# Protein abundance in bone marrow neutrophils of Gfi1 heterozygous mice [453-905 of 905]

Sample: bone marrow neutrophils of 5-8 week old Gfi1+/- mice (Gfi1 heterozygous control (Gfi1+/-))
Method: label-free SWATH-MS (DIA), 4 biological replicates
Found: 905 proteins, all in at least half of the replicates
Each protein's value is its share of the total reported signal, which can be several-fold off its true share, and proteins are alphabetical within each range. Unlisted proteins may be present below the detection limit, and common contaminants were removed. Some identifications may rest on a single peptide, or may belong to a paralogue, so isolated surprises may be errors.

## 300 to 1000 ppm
Symbol,Accession,Protein
Agps,Q8C0I1,"Alkyldihydroxyacetonephosphate synthase, peroxisomal"
Atp2a3,Q64518,Sarcoplasmic/endoplasmic reticulum calcium ATPase 3
Bzw1,Q9CQC6,eIF5-mimic protein 2
Cd47,Q61735,Leukocyte surface antigen CD47
Cdk1,P11440,Cyclin-dependent kinase 1
Clec12a,Q504P2,C-type lectin domain family 12 member A
Copb1,Q9JIF7,Coatomer subunit beta
Epx,P49290,Eosinophil peroxidase
Flot2,Q60634,Flotillin-2
Gbe1,Q9D6Y9,"1,4-alpha-glucan-branching enzyme"
Hexa,P29416,Beta-hexosaminidase subunit alpha
Hexb,P20060,Beta-hexosaminidase subunit beta
Il16,O54824,Pro-interleukin-16
Mtco2,P00405,Cytochrome c oxidase subunit 2
Nars1,Q8BP47,"Asparagine--tRNA ligase, cytoplasmic"
Ogdh,Q60597,2-oxoglutarate dehydrogenase complex component E1
Pdia4,P08003,Protein disulfide-isomerase A4
Pfas,Q5SUR0,Phosphoribosylformylglycinamidine synthase
Ppid,Q9CR16,Peptidyl-prolyl cis-trans isomerase D
Ssr1,Q9CY50,Translocon-associated protein subunit alpha
Stat1,P42225,Signal transducer and activator of transcription 1
Top2b,Q64511,DNA topoisomerase 2-beta
Ube2k,P61087,Ubiquitin-conjugating enzyme E2 K
Upf1,Q9EPU0,Regulator of nonsense transcripts 1
Usp14,Q9JMA1,Ubiquitin carboxyl-terminal hydrolase 14

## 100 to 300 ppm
Gene,Protein id,Protein
Abi1,Q8CBW3,Abl interactor 1
Acaa1a,Q921H8,"3-ketoacyl-CoA thiolase A, peroxisomal"
Acat1,Q8QZT1,"Acetyl-CoA acetyltransferase, mitochondrial"
Acp5,Q05117,Tartrate-resistant acid phosphatase type 5
Acsl1,P41216,Long-chain-fatty-acid--CoA ligase 1
Actr1a,P61164,Alpha-centractin
Ada,P03958,Adenosine deaminase
Adprh,P54923,ADP-ribosylhydrolase ARH1
Adsl,P54822,Adenylosuccinate lyase
Ahcy,P50247,Adenosylhomocysteinase
Aimp2,Q8R010,Aminoacyl tRNA synthase complex-interacting multifunctional protein 2
Aip,O08915,AH receptor-interacting protein
Aldh16a1,Q571I9,Aldehyde dehydrogenase family 16 member A1
Aldh9a1,Q9JLJ2,4-trimethylaminobutyraldehyde dehydrogenase
Anp32e,P97822,Acidic leucine-rich nuclear phosphoprotein 32 family member E
Ap3b1,Q9Z1T1,AP-3 complex subunit beta-1
Apbb1ip,Q8R5A3,Amyloid beta A4 precursor protein-binding family B member 1-interacting protein
Api5,O35841,Apoptosis inhibitor 5
Apmap,Q9D7N9,Adipocyte plasma membrane-associated protein
Arf6,P62331,ADP-ribosylation factor 6
Arhgap17,Q3UIA2,Rho GTPase-activating protein 17
Arhgap32,Q811P8,Rho GTPase-activating protein 32
Arhgef2,Q60875,Rho guanine nucleotide exchange factor 2
Arhgef6,Q8K4I3,Rho guanine nucleotide exchange factor 6
Arl6ip5,Q8R5J9,PRA1 family protein 3
Arpc5l,Q9D898,Actin-related protein 2/3 complex subunit 5-like protein
Arrb2,Q91YI4,Beta-arrestin-2
Asah1,Q9WV54,Acid ceramidase
Ass1,P16460,Argininosuccinate synthase
Atg7,Q9D906,Ubiquitin-like modifier-activating enzyme ATG7
Atp6v1g1,Q9CR51,V-type proton ATPase subunit G 1
B2m,P01887,Beta-2-microglobulin
Bax,Q07813,Apoptosis regulator BAX
Bin2,D3Z6Q9,Bridging integrator 2
Blmh,Q8R016,Bleomycin hydrolase
Btf3,Q64152,Transcription factor BTF3
Capns1,O88456,Calpain small subunit 1
Caprin1,Q60865,Caprin-1
Cct5,P80316,T-complex protein 1 subunit epsilon
Celf2,Q9Z0H4,CUGBP Elav-like family member 2
Ckm,P07310,Creatine kinase M-type
Cnn2,Q08093,Calponin-2
Cnpy2,Q9QXT0,Protein canopy homolog 2
Copa,Q8CIE6,Coatomer subunit alpha
Copg1,Q9QZE5,Coatomer subunit gamma-1
Cops4,O88544,COP9 signalosome complex subunit 4
Coro7,Q9D2V7,Coronin-7
Cox4i1,P19783,"Cytochrome c oxidase subunit 4 isoform 1, mitochondrial"
Crispld2,Q8BZQ2,Cysteine-rich secretory protein LCCL domain-containing 2
Crlf3,Q9Z2L7,Cytokine receptor-like factor 3
Cstb,Q62426,Cystatin-B
Ctbp1,O88712,C-terminal-binding protein 1
Ctsa,P16675,Lysosomal protective protein
Ctsz,Q9WUU7,Cathepsin Z
Cul4a,Q3TCH7,Cullin-4A
Cyc1,Q9D0M3,"Cytochrome c1, heme protein, mitochondrial"
Dcps,Q9DAR7,m7GpppX diphosphatase
Ddx6,P54823,Probable ATP-dependent RNA helicase DDX6
Dld,O08749,"Dihydrolipoyl dehydrogenase, mitochondrial"
Dnaja1,P63037,DnaJ homolog subfamily A member 1
Dnpep,Q9Z2W0,Aspartyl aminopeptidase
Dock2,Q8C3J5,Dedicator of cytokinesis protein 2
Dock8,Q8C147,Dedicator of cytokinesis protein 8
Dpp3,Q99KK7,Dipeptidyl peptidase 3
Dpysl2,O08553,Dihydropyrimidinase-related protein 2
Drg1,P32233,Developmentally-regulated GTP-binding protein 1
Dstn,Q9R0P5,Destrin
Ecpas,Q6PDI5,Proteasome adapter and scaffold protein ECM29
Eftud2,O08810,116 kDa U5 small nuclear ribonucleoprotein component
Eif2s2,Q99L45,Eukaryotic translation initiation factor 2 subunit 2
Eif3b,Q8JZQ9,Eukaryotic translation initiation factor 3 subunit B
Eif4a2,P10630,Eukaryotic initiation factor 4A-II
Eif4e,P63073,Eukaryotic translation initiation factor 4E
Eif5,P59325,Eukaryotic translation initiation factor 5
Elavl1,P70372,ELAV-like protein 1
Elmo1,Q8BPU7,Engulfment and cell motility protein 1
Eprs1,Q8CGC7,Bifunctional glutamate/proline--tRNA ligase
Farsb,Q9WUA2,Phenylalanine--tRNA ligase beta subunit
Fbl,P35550,rRNA 2'-O-methyltransferase fibrillarin
Fen1,P39749,Flap endonuclease 1
Fes,P16879,Tyrosine-protein kinase Fes/Fps
Fis1,Q9CQ92,Mitochondrial fission 1 protein
Fkbp4,P30416,Peptidyl-prolyl cis-trans isomerase FKBP4
Fmo5,P97872,Flavin-containing monooxygenase 5
Fubp1,Q91WJ8,Far upstream element-binding protein 1
G3bp1,P97855,Ras GTPase-activating protein-binding protein 1
Galk1,Q9R0N0,Galactokinase
Galns,Q571E4,N-acetylgalactosamine-6-sulfatase
Ganab,Q8BHN3,Neutral alpha-glucosidase AB
Gdi1,P50396,Rab GDP dissociation inhibitor alpha
Get3,O54984,ATPase GET3
Ggh,Q9Z0L8,Gamma-glutamyl hydrolase
Glg1,Q61543,Golgi apparatus protein 1
Glipr2,Q9CYL5,Golgi-associated plant pathogenesis-related protein 1
Glod4,Q9CPV4,Glyoxalase domain-containing protein 4
Gmip,Q6PGG2,GEM-interacting protein
Gnai2,P08752,Guanine nucleotide-binding protein G(i) subunit alpha-2
Gpd2,Q64521,"Glycerol-3-phosphate dehydrogenase, mitochondrial"
Gpx4,O70325,Phospholipid hydroperoxide glutathione peroxidase GPX4
Grik3,B1AS29,"Glutamate receptor ionotropic, kainate 3"
Gstp1,P19157,Glutathione S-transferase P 1
H1-1,P43275,Histone H1.1
Hcls1,P49710,Hematopoietic lineage cell-specific protein
Hmox2,O70252,Heme oxygenase 2
Hnrnpa0,Q9CX86,Heterogeneous nuclear ribonucleoprotein A0
Hnrnpa3,Q8BG05,Heterogeneous nuclear ribonucleoprotein A3
Hnrnph1,O35737,Heterogeneous nuclear ribonucleoprotein H
Hnrnpl,Q8R081,Heterogeneous nuclear ribonucleoprotein L
Hnrnpu,Q8VEK3,Heterogeneous nuclear ribonucleoprotein U
Hnrnpul2,Q00PI9,Heterogeneous nuclear ribonucleoprotein U-like protein 2
Hp1bp3,Q3TEA8,Heterochromatin protein 1-binding protein 3
Hspa4,Q61316,Heat shock 70 kDa protein 4
Hyou1,Q9JKR6,Hypoxia up-regulated protein 1
Iars1,Q8BU30,"Isoleucine--tRNA ligase, cytoplasmic"
Idh3a,Q9D6R2,"Isocitrate dehydrogenase [NAD] subunit alpha, mitochondrial"
Ilk,O55222,Scaffold protein ILK
Immt,Q8CAQ8,MICOS complex subunit Mic60
Isyna1,Q9JHU9,Inositol-3-phosphate synthase 1
Kars1,Q99MN1,Lysine--tRNA ligase
Lamp2,P17047,Lysosome-associated membrane glycoprotein 2
Lgals9,O08573,Galectin-9
Lig1,P37913,DNA ligase 1
Lims1,Q99JW4,LIM and senescent cell antigen-like-containing domain protein 1
Lmnb2,P21619,Lamin-B2
Luc7l2,Q7TNC4,Putative RNA-binding protein Luc7-like 2
Lyn,P25911,Tyrosine-protein kinase Lyn
Mat2b,Q99LB6,Methionine adenosyltransferase 2 subunit beta
Mcemp1,Q9D8U6,Mast cell-expressed membrane protein 1
Mcmbp,Q8R3C0,Mini-chromosome maintenance complex-binding protein
Me2,Q99KE1,"NAD-dependent malic enzyme, mitochondrial"
Metap1,Q8BP48,Methionine aminopeptidase 1
Metap2,O08663,Methionine aminopeptidase 2
Mob1a,Q921Y0,MOB kinase activator 1A
Mogs,Q80UM7,Mannosyl-oligosaccharide glucosidase
Mpeg1,A1L314,Macrophage-expressed gene 1 protein
Mthfd1l,Q3V3R1,"Monofunctional C1-tetrahydrofolate synthase, mitochondrial"
Mybbp1a,Q7TPV4,Myb-binding protein 1A
Myg1,Q9JK81,MYG1 exonuclease
Myh4,Q5SX39,Myosin-4
Myl1,P05977,"Myosin light chain 1/3, skeletal muscle isoform"
Nans,Q99J77,N-acetylneuraminate-9-phosphate synthase
Nap1l4,Q78ZA7,Nucleosome assembly protein 1-like 4
Nasp,Q99MD9,Nuclear autoantigenic sperm protein
Ndufb10,Q9DCS9,NADH dehydrogenase [ubiquinone] 1 beta subcomplex subunit 10
Ndufs1,Q91VD9,"NADH-ubiquinone oxidoreductase 75 kDa subunit, mitochondrial"
Ndufs3,Q9DCT2,"NADH dehydrogenase [ubiquinone] iron-sulfur protein 3, mitochondrial"
Ndufv1,Q91YT0,"NADH dehydrogenase [ubiquinone] flavoprotein 1, mitochondrial"
Nherf1,P70441,Na(+)/H(+) exchange regulatory cofactor NHE-RF1
Nras,P08556,GTPase NRas
Nudt21,Q9CQF3,Cleavage and polyadenylation specificity factor subunit 5
Nup107,Q8BH74,Nuclear pore complex protein Nup107
Nup210,Q9QY81,Nuclear pore membrane glycoprotein 210
Otub1,Q7TQI3,Ubiquitin thioesterase OTUB1
Pafah1b1,P63005,Platelet-activating factor acetylhydrolase IB subunit beta
Pak2,Q8CIN4,Serine/threonine-protein kinase PAK 2
Parp1,P11103,Poly [ADP-ribose] polymerase 1
Parvg,Q9ERD8,Gamma-parvin
Pdcd6,P12815,Programmed cell death protein 6
Pdcd6ip,Q9WU78,Programmed cell death 6-interacting protein
Pdha1,P35486,"Pyruvate dehydrogenase E1 component subunit alpha, somatic form, mitochondrial"
Pgm1,Q9D0F9,Phosphoglucomutase-1
Plek,Q9JHK5,Pleckstrin
Ppp1ca,P62137,Serine/threonine-protein phosphatase PP1-alpha catalytic subunit
Ppp1r7,Q3UM45,Protein phosphatase 1 regulatory subunit 7
Ppp2r5a,Q6PD03,Serine/threonine-protein phosphatase 2A 56 kDa regulatory subunit alpha isoform
Prdx3,P20108,"Thioredoxin-dependent peroxide reductase, mitochondrial"
Prkag2,Q91WG5,5'-AMP-activated protein kinase subunit gamma-2
Prkcd,P28867,Protein kinase C delta type
Prpf19,Q99KP6,Pre-mRNA-processing factor 19
Prps1,Q9D7G0,Ribose-phosphate pyrophosphokinase 1
Psap,Q61207,Prosaposin
Psma1,Q9R1P4,Proteasome subunit alpha type-1
Psma2,P49722,Proteasome subunit alpha type-2
Psmb1,O09061,Proteasome subunit beta type-1
Psmb3,Q9R1P1,Proteasome subunit beta type-3
Psmb6,Q60692,Proteasome subunit beta type-6
Psmc1,P62192,26S proteasome regulatory subunit 4
Psmc2,P46471,26S proteasome regulatory subunit 7
Psmd1,Q3TXS7,26S proteasome non-ATPase regulatory subunit 1
Psmd11,Q8BG32,26S proteasome non-ATPase regulatory subunit 11
Psmd12,Q9D8W5,26S proteasome non-ATPase regulatory subunit 12
Psmd14,O35593,26S proteasome non-ATPase regulatory subunit 14
Psmd7,P26516,26S proteasome non-ATPase regulatory subunit 7
Psmd8,Q9CX56,26S proteasome non-ATPase regulatory subunit 8
Psme3,P61290,Proteasome activator complex subunit 3
Ptbp3,Q8BHD7,Polypyrimidine tract-binding protein 3
Pycard,Q9EPB4,Apoptosis-associated speck-like protein containing a CARD
Qars1,Q8BML9,Glutamine--tRNA ligase
Rab21,P35282,Ras-related protein Rab-21
Rab31,Q921E2,Ras-related protein Rab-31
Rab32,Q9CZE3,Ras-related protein Rab-32
Raly,Q64012,RNA-binding protein Raly
Ranbp1,P34022,Ran-specific GTPase-activating protein
Rangap1,P46061,Ran GTPase-activating protein 1
Rbbp7,Q60973,Histone-binding protein RBBP7
Rbm39,Q8VH51,RNA-binding protein 39
Rnaset2b,C0HKG6,Ribonuclease T2-B
Rp2,Q9EPK2,Protein XRP2
Rpl10a,P53026,Large ribosomal subunit protein uL1
Rpl19,P84099,Large ribosomal subunit protein eL19
Rpl21,O09167,Large ribosomal subunit protein eL21
Rpl24,Q8BP67,Large ribosomal subunit protein eL24
Rpl3,P27659,Large ribosomal subunit protein uL3
Rpl32,P62911,Large ribosomal subunit protein eL32
Rpl36,P47964,Large ribosomal subunit protein eL36
Rpl8,P62918,Large ribosomal subunit protein uL2
Rps10,P63325,Small ribosomal subunit protein eS10
Rps12,P63323,Small ribosomal subunit protein eS12
Rps13,P62301,Small ribosomal subunit protein uS15
Rps2,P25444,Small ribosomal subunit protein uS5
Rps24,P62849,Small ribosomal subunit protein eS24
Rps6,P62754,Small ribosomal subunit protein eS6
Rps6ka1,P18653,Ribosomal protein S6 kinase alpha-1
Rps8,P62242,Small ribosomal subunit protein eS8
Rrbp1,Q99PL5,Ribosome-binding protein 1
Rsu1,Q01730,Ras suppressor protein 1
Rtcb,Q99LF4,RNA-splicing ligase RtcB homolog
Ruvbl2,Q9WTM5,RuvB-like 2
Sars1,P26638,"Serine--tRNA ligase, cytoplasmic"
Sdha,Q8K2B3,"Succinate dehydrogenase [ubiquinone] flavoprotein subunit, mitochondrial"
Sec61b,Q9CQS8,Protein transport protein Sec61 subunit beta
Serpinh1,P19324,Serpin H1
Set,Q9EQU5,Protein SET
Sf3a1,Q8K4Z5,Splicing factor 3A subunit 1
Sf3b3,Q921M3,Splicing factor 3B subunit 3
Sf3b6,P59708,Splicing factor 3B subunit 6
Smarcc1,P97496,SWI/SNF complex subunit SMARCC1
Smc2,Q8CG48,Structural maintenance of chromosomes protein 2
Smpdl3a,P70158,Cyclic GMP-AMP phosphodiesterase SMPDL3A
Snrnp40,Q6PE01,U5 small nuclear ribonucleoprotein 40 kDa protein
Snrpa,Q62189,U1 small nuclear ribonucleoprotein A
Snrpd1,P62315,Small nuclear ribonucleoprotein Sm D1
Snrpd3,P62320,Small nuclear ribonucleoprotein Sm D3
Snu13,Q9D0T1,NHP2-like protein 1
Snx2,Q9CWK8,Sorting nexin-2
Spcs3,Q6ZWQ7,Signal peptidase complex subunit 3
Spi1,P17433,Transcription factor PU.1
Srp54,P14576,Signal recognition particle subunit SRP54
Srsf2,Q62093,Serine/arginine-rich splicing factor 2
Srsf6,Q3TWW8,Serine/arginine-rich splicing factor 6
Ssb,P32067,Lupus La protein homolog
Ssrp1,Q08943,FACT complex subunit SSRP1
Stom,P54116,Stomatin
Stx7,O70439,Syntaxin-7
Sugt1,Q9CX34,Protein SGT1 homolog
Sumo3,Q9Z172,Small ubiquitin-related modifier 3
Tagln2,Q9WVA4,Transgelin-2
Tecr,Q9CY27,Very-long-chain enoyl-CoA reductase
Timm50,Q9D880,Mitochondrial import inner membrane translocase subunit TIM50
Tmed10,Q9D1D4,Transmembrane emp24 domain-containing protein 10
Tmed9,Q99KF1,Transmembrane emp24 domain-containing protein 9
Tmem109,Q3UBX0,Voltage-gated monoatomic cation channel TMEM109
Tmem43,Q9DBS1,Transmembrane protein 43
Tmod3,Q9JHJ0,Tropomodulin-3
Tnpo1,Q8BFY9,Transportin-1
Tomm34,Q9CYG7,Mitochondrial import receptor subunit TOM34
Tomm70,Q9CZW5,Mitochondrial import receptor subunit TOM70
Top2a,Q01320,DNA topoisomerase 2-alpha
Tpd52,Q62393,Tumor protein D52
Tpp1,O89023,Tripeptidyl-peptidase 1
Tsn,Q62348,Translin
Tufm,Q8BFR5,"Elongation factor Tu, mitochondrial"
U2af1,Q9D883,Splicing factor U2AF 35 kDa subunit
Uba2,Q9Z1F9,SUMO-activating enzyme subunit 2
Umps,P13439,Uridine 5'-monophosphate synthase
Vars1,Q9Z1Q9,Valine--tRNA ligase
Vps29,Q9QZ88,Vacuolar protein sorting-associated protein 29
Vwa5a,Q99KC8,von Willebrand factor A domain-containing protein 5A
Wars1,P32921,"Tryptophan--tRNA ligase, cytoplasmic"
Xpo1,Q6P5F9,Exportin-1
Ywhaq,P68254,14-3-3 protein theta

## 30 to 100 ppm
Gene,Protein id,Protein
Aars1,Q8BGQ7,"Alanine--tRNA ligase, cytoplasmic"
Acads,Q07417,"Short-chain specific acyl-CoA dehydrogenase, mitochondrial"
Actl6a,Q9Z2N8,Actin-like protein 6A
Ap2b1,Q9DBG3,AP-2 complex subunit beta
Apex1,P28352,DNA repair nuclease/redox regulator APEX1
Atg3,Q9CPX6,Ubiquitin-like-conjugating enzyme ATG3
Atp5mg,Q9CPQ8,"ATP synthase F(0) complex subunit g, mitochondrial"
Atp5pd,Q9DCX2,"ATP synthase peripheral stalk subunit d, mitochondrial"
Atp6v0d1,P51863,V-type proton ATPase subunit d 1
Btk,P35991,Tyrosine-protein kinase BTK
Capn2,O08529,Calpain-2 catalytic subunit
Ckap5,A2AGT5,Cytoskeleton-associated protein 5
Ctsc,P97821,Dipeptidyl peptidase 1
Cyb5a,P56395,Cytochrome b5
Ddt,O35215,D-dopachrome decarboxylase
Diaph1,O08808,Protein diaphanous homolog 1
Dock10,Q8BZN6,Dedicator of cytokinesis protein 10
Dynll2,Q9D0M5,"Dynein light chain 2, cytoplasmic"
Ear1,P97426,Eosinophil cationic protein 1
Ear2,P97425,Eosinophil cationic protein 2
Echs1,Q8BH95,"Enoyl-CoA hydratase, mitochondrial"
Eif2s1,Q6ZWX6,Eukaryotic translation initiation factor 2 subunit 1
Eif4g2,Q62448,Eukaryotic translation initiation factor 4 gamma 2
Eif6,O55135,Eukaryotic translation initiation factor 6
Eml2,Q7TNG5,Echinoderm microtubule-associated protein-like 2
Erp44,Q9D1Q6,Endoplasmic reticulum resident protein 44
Ewsr1,Q61545,RNA-binding protein EWS
Fpr1,P33766,fMet-Leu-Phe receptor
Frg1,P97376,Protein FRG1
Fus,P56959,RNA-binding protein FUS
Gatm,Q9D964,"Glycine amidinotransferase, mitochondrial"
Gmfg,Q9ERL7,Glia maturation factor gamma
Gnb1,P62874,Guanine nucleotide-binding protein G(I)/G(S)/G(T) subunit beta-1
Grpel1,Q99LP6,"GrpE protein homolog 1, mitochondrial"
Gys1,Q9Z1E4,"Glycogen [starch] synthase, muscle"
H2-K1,P01901,"H-2 class I histocompatibility antigen, K-B alpha chain"
H4c1,P62806,Histone H4
Hadh,Q61425,"Hydroxyacyl-coenzyme A dehydrogenase, mitochondrial"
Hat1,Q8BY71,Histone acetyltransferase type B catalytic subunit
Hspa4l,P48722,Heat shock 70 kDa protein 4L
Lamp1,P11438,Lysosome-associated membrane glycoprotein 1
Lap3,Q9CPY7,Cytosol aminopeptidase
Lman1,Q9D0F3,Protein ERGIC-53
Ly6c2,P0CW03,Lymphocyte antigen 6C2
Mapkapk3,Q3UMW7,MAP kinase-activated protein kinase 3
Mapre1,Q61166,Microtubule-associated protein RP/EB family member 1
Mpc2,Q9D023,Mitochondrial pyruvate carrier 2
Mta2,Q9R190,Metastasis-associated protein MTA2
Myadm,O35682,Myeloid-associated differentiation marker
Naga,Q9QWR8,Alpha-N-acetylgalactosaminidase
Nap1l1,P28656,Nucleosome assembly protein 1-like 1
Ndufs2,Q91WD5,"NADH dehydrogenase [ubiquinone] iron-sulfur protein 2, mitochondrial"
Ndufs7,Q9DC70,"NADH dehydrogenase [ubiquinone] iron-sulfur protein 7, mitochondrial"
Niban1,Q3UW53,Protein Niban 1
Nmral1,Q8K2T1,NmrA-like family domain-containing protein 1
Npc2,Q9Z0J0,NPC intracellular cholesterol transporter 2
Npm1,Q61937,Nucleophosmin
Numa1,E9Q7G0,Nuclear mitotic apparatus protein 1
Ola1,Q9CZ30,Obg-like ATPase 1
Olfm4,Q3UZZ4,Olfactomedin-4
Ostc,Q78XF5,Oligosaccharyltransferase complex subunit OSTC
Pde2a,Q922S4,"cGMP-dependent 3',5'-cyclic phosphodiesterase"
Pds5a,Q6A026,Sister chromatid cohesion protein PDS5 homolog A
Pfkfb4,Q6DTY7,"6-phosphofructo-2-kinase/fructose-2,6-bisphosphatase 4"
Pfkp,Q9WUA3,"ATP-dependent 6-phosphofructokinase, platelet type"
Plaur,P35456,Urokinase plasminogen activator surface receptor
Ppp6c,Q9CQR6,Serine/threonine-protein phosphatase 6 catalytic subunit
Psmd13,Q9WVJ2,26S proteasome non-ATPase regulatory subunit 13
Psmd4,O35226,26S proteasome non-ATPase regulatory subunit 4
Psme2,P97372,Proteasome activator complex subunit 2
Pspc1,Q8R326,Paraspeckle component 1
Ptbp1,P17225,Polypyrimidine tract-binding protein 1
Ptges3,Q9R0Q7,Prostaglandin E synthase 3
Pxn,Q8VI36,Paxillin
Pyhin1,Q8BV49,Pyrin and HIN domain-containing protein 1
Rad21,Q61550,Double-strand-break repair protein rad21 homolog
Rai1,Q61818,Retinoic acid-induced protein 1
Rap2c,Q8BU31,Ras-related protein Rap-2c
Rasa3,Q60790,Ras GTPase-activating protein 3
Rasgrp2,Q9QUG9,RAS guanyl-releasing protein 2
Rbm3,O89086,RNA-binding protein 3
Rcc1,Q8VE37,Regulator of chromosome condensation
Rpl10,Q6ZWV3,Large ribosomal subunit protein uL16
Rpl12,P35979,Large ribosomal subunit protein uL11
Rpl23a,P62751,Large ribosomal subunit protein uL23
Rpl30,P62889,Large ribosomal subunit protein eL30
Rps14,P62264,Small ribosomal subunit protein uS11
Rps17,P63276,Small ribosomal subunit protein eS17
Rps28,P62858,Small ribosomal subunit protein eS28
Rps4x,P62702,Small ribosomal subunit protein eS4
Rrm2,P11157,Ribonucleoside-diphosphate reductase subunit M2
Rtn4,Q99P72,Reticulon-4
Sec22b,O08547,Vesicle-trafficking protein SEC22b
Sec31a,Q3UPL0,Protein transport protein Sec31A
Sh3bp1,P55194,SH3 domain-binding protein 1
Smarca5,Q91ZW3,SWI/SNF-related matrix-associated actin-dependent regulator of chromatin subfamily A member 5
Smarce1,O54941,SWI/SNF-related matrix-associated actin-dependent regulator of chromatin subfamily E member 1
Snx1,Q9WV80,Sorting nexin-1
Srrt,Q99MR6,Serrate RNA effector molecule homolog
Stk10,O55098,Serine/threonine-protein kinase 10
Strap,Q9Z1Z2,Serine-threonine kinase receptor-associated protein
Syk,P48025,Tyrosine-protein kinase SYK
Syne1,Q6ZWR6,Nesprin-1
Tapbp,Q9R233,Tapasin
Tcerg1,Q8CGF7,Transcription elongation regulator 1
Tf,Q921I1,Serotransferrin
Tmco1,Q921L3,Calcium load-activated calcium channel
Tmpo,Q61033,"Lamina-associated polypeptide 2, isoforms alpha/zeta"
Tmx1,Q8VBT0,Thioredoxin-related transmembrane protein 1
Tnfaip8l2,Q9D8Y7,Tumor necrosis factor alpha-induced protein 8-like protein 2
Top1,Q04750,DNA topoisomerase 1
Ttr,P07309,Transthyretin
Ube2i,P63280,SUMO-conjugating enzyme UBC9
Ube2m,P61082,NEDD8-conjugating enzyme Ubc12
Ube2n,P61089,Ubiquitin-conjugating enzyme E2 N
Ugp2,Q91ZJ5,UTP--glucose-1-phosphate uridylyltransferase
Uso1,Q9Z1Z0,General vesicular transport factor p115
Usp7,Q6A4J8,Ubiquitin carboxyl-terminal hydrolase 7
Vkorc1,Q9CRC0,Vitamin K epoxide reductase complex subunit 1
Wdr77,Q99J09,Methylosome protein WDR77

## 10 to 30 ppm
Gene,Protein id,Name
Atp1b3,P97370,Sodium/potassium-transporting ATPase subunit beta-3
Atp5f1d,Q9D3D9,"ATP synthase F(1) complex subunit delta, mitochondrial"
Cox6c,Q9CPQ1,Cytochrome c oxidase subunit 6C
Dazap1,Q9JII5,DAZ-associated protein 1
Dlst,Q9D2G2,"Dihydrolipoyllysine-residue succinyltransferase component of 2-oxoglutarate dehydrogenase complex, mitochondrial"
Eif3i,Q9QZD9,Eukaryotic translation initiation factor 3 subunit I
Eif3m,Q99JX4,Eukaryotic translation initiation factor 3 subunit M
Fkbp1a,P26883,Peptidyl-prolyl cis-trans isomerase FKBP1A
Gars1,Q9CZD3,Glycine--tRNA ligase
Hnrnpll,Q921F4,Heterogeneous nuclear ribonucleoprotein L-like
Ipo7,Q9EPL8,Importin-7
Lamtor1,Q9CQ22,Ragulator complex protein LAMTOR1
Matr3,Q8K310,Matrin-3
Mpp1,P70290,55 kDa erythrocyte membrane protein
Nbeal2,Q6ZQA0,Neurobeachin-like protein 2
Nop58,Q6DFW4,Nucleolar protein 58
Plpbp,Q9Z2Y8,Pyridoxal phosphate homeostasis protein
Por,P37040,NADPH--cytochrome P450 reductase
Psmc4,P54775,26S proteasome regulatory subunit 6B
Rab8a,P55258,Ras-related protein Rab-8A
Rac1,P63001,Ras-related C3 botulinum toxin substrate 1
Ranbp2,Q9ERU9,E3 SUMO-protein ligase RanBP2
Rbm25,B2RY56,RNA-binding protein 25
Rps15,P62843,Small ribosomal subunit protein uS19
Septin11,Q8C1B7,Septin-11
Snrpe,P62305,Small nuclear ribonucleoprotein E
Tars1,Q9D0R2,"Threonine--tRNA ligase 1, cytoplasmic"
Ube2l3,P68037,Ubiquitin-conjugating enzyme E2 L3
Vac14,Q80WQ2,Protein VAC14 homolog
Ywhag,P61982,14-3-3 protein gamma

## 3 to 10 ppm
Gene,Protein id,Protein name
Cbl,P22682,E3 ubiquitin-protein ligase CBL
H1-4,P43274,Histone H1.4
Itgb2l,Q3UV74,Integrin beta-2-like protein
Lxn,P70202,Latexin
Lypla1,P97823,Acyl-protein thioesterase 1
Rpl28,P41105,Large ribosomal subunit protein eL28
Rps26,P62855,Small ribosomal subunit protein eS26